**Mitochondrial intermembrane space import and assembly protein 40 (chchd4), Danio rerio**

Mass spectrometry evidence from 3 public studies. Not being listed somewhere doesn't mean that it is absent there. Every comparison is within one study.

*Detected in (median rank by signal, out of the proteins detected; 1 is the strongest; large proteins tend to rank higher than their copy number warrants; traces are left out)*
- retina; #370 of 1300 (1 study)
- brain; #430 of 800 (1 study)
- larval trunk; #2500 of 5700 (1 study)